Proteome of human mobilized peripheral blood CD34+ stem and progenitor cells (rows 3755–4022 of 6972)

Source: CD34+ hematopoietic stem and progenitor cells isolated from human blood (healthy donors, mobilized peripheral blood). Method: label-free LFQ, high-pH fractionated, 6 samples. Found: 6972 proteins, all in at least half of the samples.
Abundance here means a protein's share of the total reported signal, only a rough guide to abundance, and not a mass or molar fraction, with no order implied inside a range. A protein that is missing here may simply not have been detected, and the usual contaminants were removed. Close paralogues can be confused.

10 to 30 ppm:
ABCB10 ATP-binding cassette sub-family B member 10, mitochondrial
ABHD16A Phosphatidylserine lipase ABHD16A
ACOT1 Acyl-coenzyme A thioesterase 1
AIDA Axin interactor, dorsalization-associated protein
AKNA Microtubule organization protein AKNA
ALG5 Dolichyl-phosphate beta-glucosyltransferase
APOO MICOS complex subunit MIC26
ARL2 ADP-ribosylation factor-like protein 2
ASCC1 Activating signal cointegrator 1 complex subunit 1
ATF7 Cyclic AMP-dependent transcription factor ATF-7
ATP6V0A1 V-type proton ATPase 116 kDa subunit a 1
AUP1 Lipid droplet-regulating VLDL assembly factor AUP1
AVEN Cell death regulator Aven
BCAS3 BCAS3 microtubule associated cell migration factor
BCS1L Mitochondrial chaperone BCS1
BLOC1S2 Biogenesis of lysosome-related organelles complex 1 subunit 2
BLOC1S3 Biogenesis of lysosome-related organelles complex 1 subunit 3
BMI1 Polycomb complex protein BMI-1
BORCS7 BLOC-1-related complex subunit 7
BPHL Serine hydrolase BPHL
BRF1 Transcription factor IIIB 90 kDa subunit
C8orf82 UPF0598 protein C8orf82
CA1 Carbonic anhydrase 1
CAMSAP1 Calmodulin-regulated spectrin-associated protein 1
CAPN7 Calpain-7
CARD19 Caspase recruitment domain-containing protein 19
CBFA2T3 Protein CBFA2T3
CCDC91 Coiled-coil domain-containing protein 91
CCNK Cyclin-K
CCZ1/CCZ1B Vacuolar fusion protein CCZ1 homolog
CD34 Hematopoietic progenitor cell antigen CD34
CEP43 Centrosomal protein 43
CGNL1 Cingulin-like protein 1
CLN5 Bis(monoacylglycero)phosphate synthase CLN5
CMC2 COX assembly mitochondrial protein 2 homolog
CMC4 Cx9C motif-containing protein 4
COG5 Conserved oligomeric Golgi complex subunit 5
COPS7A COP9 signalosome complex subunit 7a
CPVL Probable serine carboxypeptidase CPVL
CR1 Complement receptor type 1
CTBS Di-N-acetylchitobiase
DBI Acyl-CoA-binding protein
DDX28 Probable ATP-dependent RNA helicase DDX28
DDX55 ATP-dependent RNA helicase DDX55
DENND10 DENN domain-containing protein 10
DENND1A DENN domain-containing protein 1A
DHTKD1 2-oxoadipate dehydrogenase complex component E1
DHX57 Putative ATP-dependent RNA helicase DHX57
DLG1 Disks large homolog 1
DLGAP4 Disks large-associated protein 4
DNAJC1 DnaJ homolog subfamily C member 1
DNTT DNA nucleotidylexotransferase
E2F4 Transcription factor E2F4
EIPR1 EARP and GARP complex-interacting protein 1
ELMO2 Engulfment and cell motility protein 2
ELOF1 Transcription elongation factor 1 homolog
ELP3 Elongator complex protein 3
FAM32A Protein FAM32A
FAM91A1 Protein FAM91A1
FBXO22 F-box only protein 22
FBXO38 F-box only protein 38
FCHSD2 F-BAR and double SH3 domains protein 2
FNTA Protein farnesyltransferase/geranylgeranyltransferase type-1 subunit alpha
FOCAD Focadhesin
GATD1 Glutamine amidotransferase-like class 1 domain-containing protein 1
GATM Glycine amidinotransferase, mitochondrial
GCC1 GRIP and coiled-coil domain-containing protein 1
GGPS1 Geranylgeranyl pyrophosphate synthase
GHDC GH3 domain-containing protein
GNE Bifunctional UDP-N-acetylglucosamine 2-epimerase/N-acetylmannosamine kinase
GNG2 Guanine nucleotide-binding protein G(I)/G(S)/G(O) subunit gamma-2
GNL3L Guanine nucleotide-binding protein-like 3-like protein
GNPAT Dihydroxyacetone phosphate acyltransferase
GTF2H2C General transcription factor IIH subunit 2-like protein
GUK1 Guanylate kinase
HACD3 Very-long-chain (3R)-3-hydroxyacyl-CoA dehydratase 3
HAUS6 HAUS augmin-like complex subunit 6
HDDC2 5'-deoxynucleotidase HDDC2
HEATR6 HEAT repeat-containing protein 6
HECTD1 E3 ubiquitin-protein ligase HECTD1
HELLS Lymphoid-specific helicase
HMCES Abasic site processing protein HMCES
HPS6 BLOC-2 complex member HPS6
HPSE Heparanase
HYI Putative hydroxypyruvate isomerase
IAH1 Isoamyl acetate-hydrolyzing esterase 1 homolog
IGLC2 Ig lambda-2 chain C regions
IMPA2 Inositol monophosphatase 2
IMPACT Protein IMPACT
INPP5F Phosphatidylinositide phosphatase SAC2
INTS10 Integrator complex subunit 10
INTS5 Integrator complex subunit 5
IRF5 Interferon regulatory factor 5
ITGA9 Integrin alpha-9
ITPRID2 Protein ITPRID2
IVNS1ABP Influenza virus NS1A-binding protein
JUND Transcription factor JunD
KDM5A Lysine-specific demethylase 5A
KMT2B Histone-lysine N-methyltransferase 2B
L3MBTL2 Lethal(3)malignant brain tumor-like protein 2
LAT2 Linker for activation of T-cells family member 2
LCMT1 Leucine carboxyl methyltransferase 1
LDB1 LIM domain-binding protein 1
LEO1 RNA polymerase-associated protein LEO1
LIMCH1 LIM and calponin homology domains-containing protein 1
LIN54 Protein lin-54 homolog
LRCH1 Leucine-rich repeat and calponin homology domain-containing protein 1
LYRM7 Complex III assembly factor LYRM7
MAEA E3 ubiquitin-protein transferase MAEA
MAIP1 m-AAA protease-interacting protein 1, mitochondrial
MCTP2 Multiple C2 and transmembrane domain-containing protein 2
MDP1 Magnesium-dependent phosphatase 1
MECOM Histone-lysine N-methyltransferase MECOM
MECR Enoyl-[acyl-carrier-protein] reductase, mitochondrial
MED14 Mediator of RNA polymerase II transcription subunit 14
MED15 Mediator of RNA polymerase II transcription subunit 15
MED17 Mediator of RNA polymerase II transcription subunit 17
MED8 Mediator of RNA polymerase II transcription subunit 8
MFF Mitochondrial fission factor
MICU1 Calcium uptake protein 1, mitochondrial
MMRN1 Multimerin-1
MOCS3 Adenylyltransferase and sulfurtransferase MOCS3
MRGBP MRG/MORF4L-binding protein
MRM1 rRNA methyltransferase 1, mitochondrial
MRPL23 Large ribosomal subunit protein uL23m
MRPL28 Large ribosomal subunit protein bL28m
MRPL4 Large ribosomal subunit protein uL4m
MRPL57 Large ribosomal subunit protein mL63
MRPL58 Large ribosomal subunit protein mL62
MRPL9 Large ribosomal subunit protein bL9m
MRPS16 Small ribosomal subunit protein bS16m
MRPS18B Small ribosomal subunit protein mS40
MRPS30 Large ribosomal subunit protein mL65
MSL1 Male-specific lethal 1 homolog
MTHFS 5-formyltetrahydrofolate cyclo-ligase
MTIF3 Translation initiation factor IF-3, mitochondrial
MTMR12 Myotubularin-related protein 12
MYL1 Myosin light chain 1/3, skeletal muscle isoform
NAV3 Neuron navigator 3
NDC1 Nucleoporin NDC1
NDUFA11 NADH dehydrogenase [ubiquinone] 1 alpha subcomplex subunit 11
NDUFB8 NADH dehydrogenase [ubiquinone] 1 beta subcomplex subunit 8, mitochondrial
NF1 Neurofibromin
NFATC1 Nuclear factor of activated T-cells, cytoplasmic 1
NFYA Nuclear transcription factor Y subunit alpha
NOM1 Nucleolar MIF4G domain-containing protein 1
NOP53 Ribosome biogenesis protein NOP53
NPR3 Atrial natriuretic peptide receptor 3
NSMCE3 Non-structural maintenance of chromosomes element 3 homolog
NSRP1 Nuclear speckle splicing regulatory protein 1
NUBPL Iron-sulfur cluster transfer protein NUBPL
NUP37 Nucleoporin Nup37
OBSCN Obscurin
OSBPL9 Oxysterol-binding protein-related protein 9
OXA1L Mitochondrial inner membrane protein OXA1L
PAN3 PAN2-PAN3 deadenylation complex subunit PAN3
PATZ1 POZ-, AT hook-, and zinc finger-containing protein 1
PDZD8 PDZ domain-containing protein 8
PEX19 Peroxisomal biogenesis factor 19
PHF10 PHD finger protein 10
PHF21A PHD finger protein 21A
PIH1D1 PIH1 domain-containing protein 1
PIKFYVE 1-phosphatidylinositol 3-phosphate 5-kinase
PLGRKT Plasminogen receptor (KT)
PLOD1 Procollagen-lysine,2-oxoglutarate 5-dioxygenase 1
POGLUT1 Protein O-glucosyltransferase 1
POGLUT2 Protein O-glucosyltransferase 2
POLG DNA polymerase subunit gamma-1
POLR2M DNA-directed RNA polymerase II subunit GRINL1A
POLR3B DNA-directed RNA polymerase III subunit RPC2
POLR3E DNA-directed RNA polymerase III subunit RPC5
POU2F1/POU2F3 POU domain, class 2, transcription factor 1
PPP3CB Serine/threonine-protein phosphatase 2B catalytic subunit beta isoform
PPP6R2 Serine/threonine-protein phosphatase 6 regulatory subunit 2
PRMT9 Protein arginine N-methyltransferase 9
PRUNE1 Exopolyphosphatase PRUNE1
PTEN Phosphatidylinositol 3,4,5-trisphosphate 3-phosphatase and dual-specificity protein phosphatase PTEN
PTGR2 Prostaglandin reductase 2
PYCARD Apoptosis-associated speck-like protein containing a CARD
PYURF Protein preY, mitochondrial
Q6ZSR9 Uncharacterized protein FLJ45252
RABL6 Rab-like protein 6
RAF1 RAF proto-oncogene serine/threonine-protein kinase
RASA3 Ras GTPase-activating protein 3
RIDA 2-iminobutanoate/2-iminopropanoate deaminase
RNF169 E3 ubiquitin-protein ligase RNF169
RPAP1 RNA polymerase II-associated protein 1
RPL26L1 Ribosomal protein uL24-like
RPS19BP1 Active regulator of SIRT1
RTTN Rotatin
SCAMP1 Secretory carrier-associated membrane protein 1
SCAMP2 Secretory carrier-associated membrane protein 2
SCARB2 Lysosome membrane protein 2
SCLT1 Sodium channel and clathrin linker 1
SDE2 Splicing regulator SDE2
SENP6 Sentrin-specific protease 6
SENP7 Sentrin-specific protease 7
SHFL Shiftless antiviral inhibitor of ribosomal frameshifting protein
SIPA1L1 Signal-induced proliferation-associated 1-like protein 1
SLC12A6 Solute carrier family 12 member 6
SLC25A19 Mitochondrial thiamine pyrophosphate carrier
SLC27A2 Long-chain fatty acid transport protein 2
SLFN5 Schlafen family member 5
SNAPIN SNARE-associated protein Snapin
SNUPN Snurportin-1
SNX15 Sorting nexin-15
SORBS3 Vinexin
SPATA20 Spermatogenesis-associated protein 20
SPATS2L SPATS2-like protein
SRA1 Steroid receptor RNA activator 1
STK38L Serine/threonine-protein kinase 38-like
STK39 STE20/SPS1-related proline-alanine-rich protein kinase
SUDS3 Sin3 histone deacetylase corepressor complex component SDS3
SULT1A1/SULT1A2 Sulfotransferase 1A1
SUPT4H1 Transcription elongation factor SPT4
SYAP1 Synapse-associated protein 1
TAF10 Transcription initiation factor TFIID subunit 10
TARS3 Threonine--tRNA ligase 2, cytoplasmic
TBC1D10C Carabin
TBC1D23 TBC1 domain family member 23
TDP2 Tyrosyl-DNA phosphodiesterase 2
THUMPD3 tRNA (guanine(6)-N(2))-methyltransferase THUMP3
TICAM2/TMED7 TIR domain-containing adapter molecule 2
TLR2 Toll-like receptor 2
TM9SF2 Transmembrane 9 superfamily member 2
TMED2 Transmembrane emp24 domain-containing protein 2
TMEM11 Transmembrane protein 11, mitochondrial
TMEM165 Putative divalent cation/proton antiporter TMEM165
TMEM209 Transmembrane protein 209
TMEM30A Cell cycle control protein 50A
TMX2 Thioredoxin-related transmembrane protein 2
TNIP1 TNFAIP3-interacting protein 1
TOP3B DNA topoisomerase 3-beta-1
TOX4 TOX high mobility group box family member 4
TRANK1 TPR and ankyrin repeat-containing protein 1
TRIM38 E3 ubiquitin-protein ligase TRIM38
TRIOBP TRIO and F-actin-binding protein
TRMT5 tRNA (guanine(37)-N(1))-methyltransferase
TRPV2 Transient receptor potential cation channel subfamily V member 2
TSC22D1 TSC22 domain family protein 1
TTC19 Tetratricopeptide repeat protein 19, mitochondrial
TTC27 Tetratricopeptide repeat protein 27
TUBA1C Tubulin alpha-1C chain
TXLNG Gamma-taxilin
TXNDC9 Thioredoxin domain-containing protein 9
TXNL4A Thioredoxin-like protein 4A
UBASH3B Ubiquitin-associated and SH3 domain-containing protein B
UCK2 Uridine-cytidine kinase 2
UNG Uracil-DNA glycosylase
URB1 Nucleolar pre-ribosomal-associated protein 1
URB2 Unhealthy ribosome biogenesis protein 2 homolog
USP11 Ubiquitin carboxyl-terminal hydrolase 11
USP16 Ubiquitin carboxyl-terminal hydrolase 16
VPS37B Vacuolar protein sorting-associated protein 37B
VPS50 Syndetin
WDR13 WD repeat-containing protein 13
WDR6 tRNA (34-2'-O)-methyltransferase regulator WDR6
WDR7 WD repeat-containing protein 7
YKT6 Synaptobrevin homolog YKT6
YTHDC2 3'-5' RNA helicase YTHDC2
ZBTB11 Zinc finger and BTB domain-containing protein 11
ZNF318 Zinc finger protein 318
ZNF346 Zinc finger protein 346
ZNF451 E3 SUMO-protein ligase ZNF451
ZNF460 Zinc finger protein 460
ZNF579 Zinc finger protein 579
ZNF740 Zinc finger protein 740
ZNF800 Zinc finger protein 800